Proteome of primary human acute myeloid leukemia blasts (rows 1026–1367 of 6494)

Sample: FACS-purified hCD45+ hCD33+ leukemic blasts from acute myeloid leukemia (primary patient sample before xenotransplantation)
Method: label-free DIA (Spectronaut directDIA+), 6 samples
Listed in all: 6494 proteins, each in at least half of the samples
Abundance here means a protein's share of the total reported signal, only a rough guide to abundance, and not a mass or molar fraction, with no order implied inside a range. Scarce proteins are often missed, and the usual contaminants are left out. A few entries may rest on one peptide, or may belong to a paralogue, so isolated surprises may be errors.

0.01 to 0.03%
gene	protein_name
ABCB8	Mitochondrial potassium channel ATP-binding subunit
ABCE1	ATP-binding cassette sub-family E member 1
ABHD16A	Phosphatidylserine lipase ABHD16A
ACOT8	Acyl-coenzyme A thioesterase 8
ACSF2	Medium-chain acyl-CoA ligase ACSF2, mitochondrial
ADGRE5	Adhesion G protein-coupled receptor E5
ADPRH	ADP-ribosylhydrolase ARH1
ADSS2	Adenylosuccinate synthetase isozyme 2
AGK	Acylglycerol kinase, mitochondrial
AGTRAP	Type-1 angiotensin II receptor-associated protein
AHSA1	Activator of 90 kDa heat shock protein ATPase homolog 1
AIMP2	Aminoacyl tRNA synthase complex-interacting multifunctional protein 2
AKR1A1	Aldo-keto reductase family 1 member A1
AKR1B1	Aldo-keto reductase family 1 member B1
AKR1B10	Aldo-keto reductase family 1 member B10
ALDH2	Aldehyde dehydrogenase, mitochondrial
ALDH3A2	Aldehyde dehydrogenase family 3 member A2
ANPEP	Aminopeptidase N
AP1M1	AP-1 complex subunit mu-1
AP1S2	AP-1 complex subunit sigma-2
Ap2m1	AP-2 complex subunit mu
AP2S1	AP-2 complex subunit sigma
AP3D1	AP-3 complex subunit delta-1
AP3S1	AP-3 complex subunit sigma-1
APAF1	Apoptotic protease-activating factor 1
APIP	Methylthioribulose-1-phosphate dehydratase
APOOL	MICOS complex subunit MIC27
ARAP1	Arf-GAP with Rho-GAP domain, ANK repeat and PH domain-containing protein 1
ARHGAP9	Rho GTPase-activating protein 9
ARL2	ADP-ribosylation factor-like protein 2
ARL8A	ADP-ribosylation factor-like protein 8A
ATAD1	Outer mitochondrial transmembrane helix translocase
ATAD3A	ATPase family AAA domain-containing protein 3A
ATP1A1	Sodium/potassium-transporting ATPase subunit alpha-1
ATP2A2	Sarcoplasmic/endoplasmic reticulum calcium ATPase 2
ATP5F1D	ATP synthase F(1) complex subunit delta, mitochondrial
Babam2	BRISC and BRCA1-A complex member 2
BCAP31	B-cell receptor-associated protein 31
BCL2L13	Bcl-2-like protein 13
BCLAF1	Bcl-2-associated transcription factor 1
BCS1L	Mitochondrial chaperone BCS1
BDH1	D-beta-hydroxybutyrate dehydrogenase, mitochondrial
BLVRA	Biliverdin reductase A
BTD	Biotinidase
BTK	Tyrosine-protein kinase BTK
C11orf54	Ester hydrolase C11orf54
CASP1	Caspase-1
CBX1	Chromobox protein homolog 1
CCDC117	Coiled-coil domain-containing protein 117
CCDC22	Coiled-coil domain-containing protein 22
Ccdc6	Coiled-coil domain-containing protein 6
CCDC93	Coiled-coil domain-containing protein 93
CCT3	T-complex protein 1 subunit gamma
CDC73	Parafibromin
CDIPT	CDP-diacylglycerol--inositol 3-phosphatidyltransferase
CDKN2AIP	CDKN2A-interacting protein
CGGBP1	CGG triplet repeat-binding protein 1
CHD1L	Chromodomain-helicase-DNA-binding protein 1-like
CHTOP	Chromatin target of PRMT1 protein
CLC	Galectin-10
CLPB	Mitochondrial disaggregase
COASY	Bifunctional coenzyme A synthase
COPA	Coatomer subunit alpha
COPG1	Coatomer subunit gamma-1
Cops5	COP9 signalosome complex subunit 5
COQ8A	Atypical kinase COQ8A, mitochondrial
COX5A	Cytochrome c oxidase subunit 5A, mitochondrial
COX7A2	Cytochrome c oxidase subunit 7A2, mitochondrial
CPNE3	Copine-3
CREB1	Cyclic AMP-responsive element-binding protein 1
CRYL1	Lambda-crystallin homolog
CSE1L	Exportin-2
CSNK2A1	Casein kinase II subunit alpha
CSRP1	Cysteine and glycine-rich protein 1
CSTF1	Cleavage stimulation factor subunit 1
CTBS	Di-N-acetylchitobiase
CTPS2	CTP synthase 2
CTSA	Lysosomal protective protein
CUL3	Cullin-3
CWC22	Pre-mRNA-splicing factor CWC22 homolog
CYB5R1	NADH-cytochrome b5 reductase 1
CYBC1	Cytochrome b-245 chaperone 1
DCAF7	DDB1- and CUL4-associated factor 7
DCTN2	Dynactin subunit 2
DDOST	Dolichyl-diphosphooligosaccharide--protein glycosyltransferase 48 kDa subunit
DGUOK	Deoxyguanosine kinase, mitochondrial
DHRS7	Dehydrogenase/reductase SDR family member 7
DHRS7B	Dehydrogenase/reductase SDR family member 7B
DIAPH1	Protein diaphanous homolog 1
DNAJC8	DnaJ homolog subfamily C member 8
DOCK11	Dedicator of cytokinesis protein 11
DOCK8	Dedicator of cytokinesis protein 8
DPM1	Dolichol-phosphate mannosyltransferase subunit 1
DUSP3	Dual specificity protein phosphatase 3
ECI1	Enoyl-CoA delta isomerase 1, mitochondrial
EIF1AX	Eukaryotic translation initiation factor 1A, X-chromosomal
EIF2A	Eukaryotic translation initiation factor 2A
EIF2B3	Translation initiation factor eIF2B subunit gamma
EIF2B4	Translation initiation factor eIF2B subunit delta
ELAC2	Zinc phosphodiesterase ELAC protein 2
ENOPH1	Enolase-phosphatase E1
EPX	Eosinophil peroxidase
ERO1A	ERO1-like protein alpha
EXOSC10	Exosome complex component 10
EXOSC3	Exosome complex component RRP40
F11R	Junctional adhesion molecule A
F13A1	Coagulation factor XIII A chain
FAM120A	Constitutive coactivator of PPAR-gamma-like protein 1
FAM3C	Protein FAM3C
FBLN1	Fibulin-1
FBXO22	F-box only protein 22
FECH	Ferrochelatase, mitochondrial
FES	Tyrosine-protein kinase Fes/Fps
FKBP3	Peptidyl-prolyl cis-trans isomerase FKBP3
FLII	Protein flightless-1 homolog
FLOT1	Flotillin-1
FSCN1	Fascin
FUCA1	Tissue alpha-L-fucosidase
G3BP1	Ras GTPase-activating protein-binding protein 1
GALNT2	Polypeptide N-acetylgalactosaminyltransferase 2
GALNT7	N-acetylgalactosaminyltransferase 7
GBA1	Lysosomal acid glucosylceramidase
GCDH	Glutaryl-CoA dehydrogenase, mitochondrial
GCLC	Glutamate--cysteine ligase catalytic subunit
GET3	ATPase GET3
GFM1	Elongation factor G, mitochondrial
GFOD2	Glucose-fructose oxidoreductase domain-containing protein 2
GMFG	Glia maturation factor gamma
GNAQ	Guanine nucleotide-binding protein G(q) subunit alpha
GNB2	Guanine nucleotide-binding protein G(I)/G(S)/G(T) subunit beta-2
GPAA1	GPI-anchor transamidase component GPAA1
GSK3A	Glycogen synthase kinase-3 alpha
GSPT1	Eukaryotic peptide chain release factor GTP-binding subunit ERF3A
GTF2I	General transcription factor II-I
GTF3C1	General transcription factor 3C polypeptide 1
GTF3C3	General transcription factor 3C polypeptide 3
H1-2	Histone H1.2
H6PD	GDH/6PGL endoplasmic bifunctional protein
HAAO	3-hydroxyanthranilate 3,4-dioxygenase
HACD3	Very-long-chain (3R)-3-hydroxyacyl-CoA dehydratase 3
HARS1	Histidine--tRNA ligase, cytoplasmic
HEATR1	HEAT repeat-containing protein 1
HLA-A	HLA class I histocompatibility antigen, A alpha chain
HM13	Signal peptide peptidase
HMGN1	Non-histone chromosomal protein HMG-14
HPRT1	Hypoxanthine-guanine phosphoribosyltransferase
HSDL2	Hydroxysteroid dehydrogenase-like protein 2
HUWE1	E3 ubiquitin-protein ligase HUWE1
IL16	Pro-interleukin-16
Ino80b	INO80 complex subunit B
INTS6L	Integrator complex subunit 6-like
ISOC1	Isochorismatase domain-containing protein 1
ISYNA1	Inositol-3-phosphate synthase 1
Jagn1	Protein jagunal homolog 1
KTN1	Kinectin
KYAT3	Kynurenine--oxoglutarate transaminase 3
LDAH	Lipid droplet-associated hydrolase
LGALS3BP	Galectin-3-binding protein
LHPP	Phospholysine phosphohistidine inorganic pyrophosphate phosphatase
LNPEP	Leucyl-cystinyl aminopeptidase
LRCH4	Leucine-rich repeat and calponin homology domain-containing protein 4
LRRFIP1	Leucine-rich repeat flightless-interacting protein 1
LSM8	U6 snRNA-associated Sm-like protein LSm8
LYAR	Cell growth-regulating nucleolar protein
M6PR	Cation-dependent mannose-6-phosphate receptor
MACF1	Microtubule-actin cross-linking factor 1, isoforms 1/2/3/4/5
MACROD1	ADP-ribose glycohydrolase MACROD1
Map2k1	Dual specificity mitogen-activated protein kinase kinase 1
MAP2K3	Dual specificity mitogen-activated protein kinase kinase 3
MAPK14	Mitogen-activated protein kinase 14
MCM5	DNA replication licensing factor MCM5
MESD	LRP chaperone MESD
MICAL1	[F-actin]-monooxygenase MICAL1
MIEN1	Migration and invasion enhancer 1
MPI	Mannose-6-phosphate isomerase
MRPL10	Large ribosomal subunit protein uL10m
MRPL13	Large ribosomal subunit protein uL13m
MRPL37	Large ribosomal subunit protein mL37
MRPL38	Large ribosomal subunit protein mL38
MRPS2	Small ribosomal subunit protein uS2m
MT-CYB	Cytochrome b
MYDGF	Myeloid-derived growth factor
MYO9A	Unconventional myosin-IXa
NADK2	NAD kinase 2, mitochondrial
NAP1L4	Nucleosome assembly protein 1-like 4
NAXD	ATP-dependent (S)-NAD(P)H-hydrate dehydratase
NCBP2	Nuclear cap-binding protein subunit 2
NCLN	BOS complex subunit NCLN
NCSTN	Nicastrin
NDUFA13	NADH dehydrogenase [ubiquinone] 1 alpha subcomplex subunit 13
NDUFB5	NADH dehydrogenase [ubiquinone] 1 beta subcomplex subunit 5, mitochondrial
NDUFB9	NADH dehydrogenase [ubiquinone] 1 beta subcomplex subunit 9
NDUFS4	NADH dehydrogenase [ubiquinone] iron-sulfur protein 4, mitochondrial
Nfyc	Nuclear transcription factor Y subunit gamma
NIFK	MKI67 FHA domain-interacting nucleolar phosphoprotein
NIT1	Deaminated glutathione amidase
NOL9	Polynucleotide 5'-hydroxyl-kinase NOL9
NPC2	NPC intracellular cholesterol transporter 2
Nrbp1	Nuclear receptor-binding protein
NRDC	Nardilysin
NRF1	Nuclear respiratory factor 1
NTPCR	Cancer-related nucleoside-triphosphatase
NUDC	Nuclear migration protein nudC
NUP153	Nuclear pore complex protein Nup153
NUP37	Nucleoporin Nup37
NUP88	Nuclear pore complex protein Nup88
P4HA1	Prolyl 4-hydroxylase subunit alpha-1
PAFAH1B2	Platelet-activating factor acetylhydrolase IB subunit alpha2
PAFAH1B3	Platelet-activating factor acetylhydrolase IB subunit alpha1
PARN	Poly(A)-specific ribonuclease PARN
PAXX	Protein PAXX
PBDC1	Protein PBDC1
PDPR	Pyruvate dehydrogenase phosphatase regulatory subunit, mitochondrial
PECAM1	Platelet endothelial cell adhesion molecule
PES1	Pescadillo homolog
PEX11B	Peroxisomal membrane protein 11B
PIK3AP1	Phosphoinositide 3-kinase adapter protein 1
PIN4	Peptidyl-prolyl cis-trans isomerase NIMA-interacting 4
PLCG2	1-phosphatidylinositol 4,5-bisphosphate phosphodiesterase gamma-2
PM20D2	Xaa-Arg dipeptidase
PMPCA	Mitochondrial-processing peptidase subunit alpha
POGLUT1	Protein O-glucosyltransferase 1
POLG	DNA polymerase subunit gamma-1
POLG2	DNA polymerase subunit gamma-2
POLR1C	DNA-directed RNA polymerases I and III subunit RPAC1
POLR2C	DNA-directed RNA polymerase II subunit RPB3
POLR2G	DNA-directed RNA polymerase II subunit RPB7
POTEF	POTE ankyrin domain family member F
PPP1CB	Serine/threonine-protein phosphatase PP1-beta catalytic subunit
PPP3R1	Calcineurin subunit B type 1
PREX1	Phosphatidylinositol 3,4,5-trisphosphate-dependent Rac exchanger 1 protein
PRKAR2A	cAMP-dependent protein kinase type II-alpha regulatory subunit
PRKCD	Protein kinase C delta type
PRPF3	U4/U6 small nuclear ribonucleoprotein Prp3
PRPF31	U4/U6 small nuclear ribonucleoprotein Prp31
PRPS2	Ribose-phosphate pyrophosphokinase 2
PRTN3	Myeloblastin
PSMD8	26S proteasome non-ATPase regulatory subunit 8
PSME3	Proteasome activator complex subunit 3
PSME4	Proteasome activator complex subunit 4
PSMG1	Proteasome assembly chaperone 1
PTER	N-acetyltaurine hydrolase
PTGES2	Prostaglandin E synthase 2
PTGR3	Prostaglandin reductase 3
PTPN1	Tyrosine-protein phosphatase non-receptor type 1
PTPN7	Tyrosine-protein phosphatase non-receptor type 7
RAB32	Ras-related protein Rab-32
RAB3GAP2	Rab3 GTPase-activating protein non-catalytic subunit
RAB6A	Ras-related protein Rab-6A
RAB8B	Ras-related protein Rab-8B
RAC1	Ras-related C3 botulinum toxin substrate 1
RANGAP1	Ran GTPase-activating protein 1
RAPGEF6	Rap guanine nucleotide exchange factor 6
RECQL	ATP-dependent DNA helicase Q1
RNASEH2B	Ribonuclease H2 subunit B
RNF31	E3 ubiquitin-protein ligase RNF31
RO60	RNA-binding protein RO60
RP2	Protein XRP2
RPL24	Large ribosomal subunit protein eL24
RPL7L1	Ribosomal protein uL30-like
RPRD1A	Regulation of nuclear pre-mRNA domain-containing protein 1A
Rps6ka3	Ribosomal protein S6 kinase alpha-3
RRP1	Ribosomal RNA processing protein 1 homolog A
RRP9	U3 small nucleolar RNA-interacting protein 2
RUSF1	RUS family member 1
SAE1	SUMO-activating enzyme subunit 1
SAMM50	Sorting and assembly machinery component 50 homolog
SARNP	SAP domain-containing ribonucleoprotein
SARS1	Serine--tRNA ligase, cytoplasmic
SART1	U4/U6.U5 tri-snRNP-associated protein 1
SCAF4	SR-related and CTD-associated factor 4
SCAMP2	Secretory carrier-associated membrane protein 2
SCO2	Protein SCO2 homolog, mitochondrial
SDHC	Succinate dehydrogenase cytochrome b560 subunit, mitochondrial
SDSL	Serine dehydratase-like
SEC31A	Protein transport protein Sec31A
SF3B4	Splicing factor 3B subunit 4
SH3BGRL	Adapter SH3BGRL
SIPA1	Signal-induced proliferation-associated protein 1
SLC25A13	Electrogenic aspartate/glutamate antiporter SLC25A13, mitochondrial
SMARCA5	SWI/SNF-related matrix-associated actin-dependent regulator of chromatin subfamily A member 5
SMC5	Structural maintenance of chromosomes protein 5
SNRPE	Small nuclear ribonucleoprotein E
SPTAN1	Spectrin alpha chain, non-erythrocytic 1
SPTLC1	Serine palmitoyltransferase 1
SRM	Spermidine synthase
Srp54	Signal recognition particle subunit SRP54
SRP68	Signal recognition particle subunit SRP68
SRP9	Signal recognition particle 9 kDa protein
SRRM1	Serine/arginine repetitive matrix protein 1
STAT3	Signal transducer and activator of transcription 3
STAT6	Signal transducer and activator of transcription 6
STAU1	Double-stranded RNA-binding protein Staufen homolog 1
STRIP1	Striatin-interacting protein 1
STXBP2	Syntaxin-binding protein 2
SUGP2	SURP and G-patch domain-containing protein 2
SULT1A1	Sulfotransferase 1A1
SUPT16H	FACT complex subunit SPT16
SURF4	Surfeit locus protein 4
SYNE3	Nesprin-3
TAGLN2	Transgelin-2
TAPBPL	Tapasin-related protein
TARS2	Threonine--tRNA ligase, mitochondrial
TBL3	Transducin beta-like protein 3
TCEA1	Transcription elongation factor A protein 1
TCIRG1	V-type proton ATPase 116 kDa subunit a 3
TEX10	Testis-expressed protein 10
THEM6	Protein THEM6
THOC2	THO complex subunit 2
THYN1	Thymocyte nuclear protein 1
Timm22	Mitochondrial import inner membrane translocase subunit Tim22
TMED2	Transmembrane emp24 domain-containing protein 2
TMED7	Transmembrane emp24 domain-containing protein 7
TMEM11	Transmembrane protein 11, mitochondrial
TMEM223	Transmembrane protein 223
TMEM50A	Transmembrane protein 50A
TMEM70	Transmembrane protein 70, mitochondrial
TOMM34	Mitochondrial import receptor subunit TOM34
TOR1A	Torsin-1A
TP53BP1	TP53-binding protein 1
TP53I3	Quinone oxidoreductase PIG3
TP53RK	EKC/KEOPS complex subunit TP53RK
TPT1	Translationally-controlled tumor protein
TRAP1	Heat shock protein 75 kDa, mitochondrial
TRIM21	E3 ubiquitin-protein ligase TRIM21
TRIM22	E3 ubiquitin-protein ligase TRIM22
TSFM	Elongation factor Ts, mitochondrial
UCHL5	Ubiquitin carboxyl-terminal hydrolase isozyme L5
UFD1	Ubiquitin recognition factor in ER-associated degradation protein 1
UFM1	Ubiquitin-fold modifier 1
UGP2	UTP--glucose-1-phosphate uridylyltransferase
UMPS	Uridine 5'-monophosphate synthase
UNC45A	Protein unc-45 homolog A
UROD	Uroporphyrinogen decarboxylase
USO1	General vesicular transport factor p115
USP47	Ubiquitin carboxyl-terminal hydrolase 47
UTP4	U3 small nucleolar RNA-associated protein 4 homolog
VAV1	Proto-oncogene vav
WDR18	WD repeat-containing protein 18
WRNIP1	ATPase WRNIP1
YY1	Transcriptional repressor protein YY1
ZNF22	Zinc finger protein 22